# Mus musculus ADP-ribosylation factor-like protein 6-interacting protein 4 (Arl6ip4)

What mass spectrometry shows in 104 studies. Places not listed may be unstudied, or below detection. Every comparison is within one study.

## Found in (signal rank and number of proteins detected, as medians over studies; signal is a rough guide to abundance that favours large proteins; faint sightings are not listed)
  hepatoma cells; no. 1500 of 8600 (1 study)
  cancer-associated fibroblasts; no. 1300 of 5500 (1 study)
  ovary; no. 2000 of 7900 (1 study)
  neural progenitor cells; no. 2000 of 6300 (1 study)
  T cells; no. 2800 of 7400 (1 study)
  naive CD8+ T cells; no. 2100 of 4300 (1 study)
  embryonic fibroblasts; no. 2700 of 6600 (6 studies, 2500 to 5200)
  naive CD4+ T cells; no. 2400 of 4200 (2 studies, 1900 to 3000)
  microglia; no. 3200 of 7000 (5 studies, 2500 to 4500)
  mIMCD-3 cells; no. 2800 of 5100 (2 studies, 2700 to 2900)
  KP-1 cells; no. 2400 of 3600 (1 study)
  hematopoietic progenitor cells; no. 3200 of 6600 (1 study)
  bone marrow inflammatory monocytes; no. 3300 of 6700 (1 study)
  CD4+ T cells; no. 3500 of 7100 (5 studies, 2400 to 4600)
  pancreatic epithelial cells; no. 3200 of 5400 (1 study)
  retina; no. 3400 of 6100 (2 studies, 2300 to 4500)
  spinal cord macrophages; no. 4000 of 8400 (1 study)
  femur; no. 3500 of 6200 (1 study)
  CD8+ T cells; no. 3700 of 6800 (8 studies, middle half 3300 to 4100)
  immortalized bone marrow-derived macrophages; no. 3400 of 5700 (2 studies, 2600 to 4300)
  NIH-3T3 cells; no. 3800 of 6800 (2 studies, 3600 to 4000)
  activated CD4+ T cells; no. 3100 of 4400 (1 study)
  Ba/F3 cells; no. 3200 of 4900 (1 study)
  lymph node T cells; no. 3900 of 7000 (1 study)
  heart; no. 3300 of 4900 (1 study)
  Th2 cells; no. 4000 of 7200 (2 studies, 3100 to 4800)
  spinal cord stem cell cultures; no. 4100 of 7700 (1 study)
  activated splenocytes; no. 3400 of 5000 (1 study)
  liver; no. 3600 of 5500 (7 studies, 2000 to 5300)
  brain; no. 4300 of 7900 (2 studies, 3500 to 5000)
  peritoneal macrophages; no. 4000 of 6800 (1 study)
  embryonic stem cells; no. 3700 of 6000 (2 studies, 3500 to 4000)
  pancreas; no. 4200 of 7400 (2 studies, 4000 to 4500)
  γδT17 cells; no. 3900 of 6100 (1 study)
  colon epithelial cells; no. 4400 of 7700 (1 study)
  round spermatids; no. 4200 of 7000 (1 study)
  splenic red pulp macrophages; no. 4000 of 6400 (1 study)
  cytotoxic T cells; no. 3900 of 6000 (1 study)
  small cell lung cancer cells; no. 3800 of 5700 (1 study)
  IMG microglial cells; no. 4400 of 7700 (2 studies, 4300 to 4600)
  pelvis; no. 4000 of 6100 (1 study)
  MH22a cells; no. 4100 of 6300 (1 study)
  cortical neurons; no. 4300 of 7000 (2 studies, 3700 to 5000)
  spleen; no. 4300 of 7100 (2 studies, 3300 to 5300)
  BV-2 cells; no. 4700 of 8100 (1 study)
  kidney; no. 4000 of 5900 (1 study)
  blood progenitor cells; no. 4800 of 8300 (1 study)
  MutuDC cells; no. 4300 of 6400 (1 study)
  cultured microglia; no. 4500 of 7000 (1 study)
  bone marrow-derived macrophages; no. 4800 of 7800 (1 study)
  thymus; no. 4900 of 7900 (2 studies, 4800 to 4900)
  posterior presomitic mesoderm; no. 5000 of 7800 (1 study)
  fibroblasts; no. 5200 of 7900 (1 study)
  testis; no. 5400 of 8500 (2 studies, 5100 to 5600)
  hippocampal neurons; no. 5200 of 8000 (1 study)
  MIN6 cells; no. 5400 of 8300 (1 study)
  embryo head; no. 5100 of 7400 (1 study)
  thalamus; no. 6100 of 8800 (1 study)
  primary neurons; no. 6300 of 9200 (1 study)

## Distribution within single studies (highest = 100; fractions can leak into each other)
  microglia 100, BV-2 cells 22, cultured microglia 19

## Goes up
  wild-type C. rodentium-attached cells (6 dpi) vs uninfected — EpCAM+ colonic epithelial cells sorted from distal colon of C57BL/6 mice — 1.3-fold (n=3)
  wild-type Citrobacter rodentium infection vs uninfected — intestinal epithelial cells isolated from the colon of mice — 1.4-fold (n=2)
  round spermatids vs late diplotene spermatocytes — sorted male germ cells from mouse testis — 1.8-fold (n=3)

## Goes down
  activated vs naive — primary B cells from mouse lymph nodes — 1.7-fold (n=3)
  24 h starvation vs untreated — cultured Kras-driven mouse cancer cells (PMXS vector control line) — 1.3-fold (n=3)
  CD3/CD28 stimulation for 48 h vs not stimulated, Foxk1 knockout — CD8+ T cells from wild-type mice — 1.9-fold (n=4)
  CYLD-deficient vs wild-type, day 4 of reprogramming — mouse embryonic fibroblasts and early iPSC colonies during reprogramming with Yamanaka factors — 2-fold (n=3)
  day 3 vs day 0 of reprogramming, CYLD-deficient — mouse embryonic fibroblasts and early iPSC colonies during reprogramming with Yamanaka factors — 1.5-fold (n=3)
  cyclopiazonic acid (36 h) vs untreated — cranial motor neurons induced from mouse embryonic stem cells — 2-fold (n=2)
  hepatocyte-specific Atg7 knockout vs control — cytoplasmic fraction of livers from 3-month-old C57BL/6 mice — 1.9-fold
  low arginine vs normal arginine medium, both with DMSO — mouse MBEC4 brain microvascular endothelial cells — 1.7-fold (n=3)
  low arginine vs normal arginine medium, both with GCN2iB — mouse MBEC4 brain microvascular endothelial cells — 2.2-fold (n=3)
  APP NL-G-F knock-in vs wild type, 12 months old — CD11b-positive microglia isolated from cerebrum of mice — 3.9-fold (n=3)
  24 h 2D culture of primary hepatocytes vs whole liver — primary hepatocytes isolated from liver of adult male C57BL/6NTac mice and 2D-cultured vs liver of adult male C57BL/6NTac mice — 2.4-fold (n=8)

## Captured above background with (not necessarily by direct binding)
  anti-RBM5 rabbit antibody pull-down vs no-antibody control, wild type — brain tissue of wild-type and R6/2 Huntington's disease model mice, co-immunoprecipitation — quantified only in WT RBM5 rabbit Ab (n=4)
  Mta2-GFP pull-down vs untagged control pull-down, both after Mbd3 deletion — anti-GFP pull-downs from nuclear extracts of mouse E14 embryonic stem cells — quantified only in Mta2 bait Mbd3 deleted (n=3, technical repeats)
  RACK2 pull-down vs beads without RACK2, both with 10 uM KIKIC peptide — pull-downs with avidin beads from mouse liver lysate — 3.5-fold (n=2)
  APEX2-CCNF biotinylation with biotin-phenol vs without biotin-phenol — streptavidin pull-downs from mouse N2a cells stably expressing myc-APEX2-CCNF — quantified only in with biotin-phenol (n=3)
  Malat1 fragment 3 pull-down vs control RNA pull-down — RNA pull-downs from nuclear extract of mouse NSC-34 cells — 2.7-fold (n=2)
  Malat1 fragment 4 pull-down vs control RNA pull-down — RNA pull-downs from nuclear extract of mouse NSC-34 cells — 2.8-fold (n=2)

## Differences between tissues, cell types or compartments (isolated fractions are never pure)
  cerebellum vs frontal cortex — Mus musculus — 4.6-fold higher (n=8)
  lung vs liver, ZT7 — Mus musculus nuclear extract — 2-fold lower (n=3)
  pDC vs cDC1 — Mus musculus — 2.2-fold higher (n=4)

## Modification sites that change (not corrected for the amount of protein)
  S140 phosphorylation (UID11945): 1 Gy X-rays vs unirradiated, 5 min after irradiation — mouse IB10 embryonic stem cells — 2.2-fold higher (n=6)
  S140 phosphorylation (UID11945): 0.1 Gy X-rays vs unirradiated, 0.5 h after irradiation — mouse IB10 embryonic stem cells — 4-fold higher (n=6)
  S140 phosphorylation (UID11945): 1 Gy X-rays vs unirradiated, 0.5 h after irradiation — mouse IB10 embryonic stem cells — 9.4-fold higher (n=6)
  S140 phosphorylation (UID11945): 1 Gy X-rays vs unirradiated, 4 h after irradiation — mouse IB10 embryonic stem cells — 4.5-fold higher (n=6)
  S140 phosphorylation (Q9JM93): 32 °C vs 37 °C, both in 350 mOsm/l medium — quiescent primary lung fibroblasts from mice, grown to confluence in culture — 1.4-fold lower (n=2)